SPAC167.05 (Uncharacterized protein C167.05) in Schizosaccharomyces pombe [P87132]

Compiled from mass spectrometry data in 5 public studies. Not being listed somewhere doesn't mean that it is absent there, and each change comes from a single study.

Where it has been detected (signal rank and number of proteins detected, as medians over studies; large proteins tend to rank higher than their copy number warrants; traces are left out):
- cultured cells; no. 1600 of 2400 (3 studies, 1600 to 1800)

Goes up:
- thiamine (4 h, slp1 repression) vs 0 h, in fission yeast p41-nmt1:slp1 cells grown in EMM: 1.7-fold (n=4)
- thiamine (5 h, slp1 repression) vs 0 h, in fission yeast p41-nmt1:slp1 cells grown in EMM: 1.7-fold (n=4)
- thiamine (6 h, slp1 repression) vs 0 h, in fission yeast p41-nmt1:slp1 cells grown in EMM: 1.7-fold (n=4)
- phosphate-free medium for 4 h vs before starvation, in Schizosaccharomyces pombe whole-cell lysates: 1.7-fold
- phosphate-free medium for 8 h vs before starvation, in Schizosaccharomyces pombe whole-cell lysates: 2.4-fold
- phosphate-free medium for 12 h vs before starvation, in Schizosaccharomyces pombe whole-cell lysates: 2.6-fold
- phosphate-free medium for 24 h vs before starvation, in Schizosaccharomyces pombe whole-cell lysates: 2.8-fold

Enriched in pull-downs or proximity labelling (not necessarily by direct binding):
- Epe1-GFP pull-down vs untagged control, in anti-GFP pull-downs from Schizosaccharomyces pombe cells: 2.1-fold (n=3)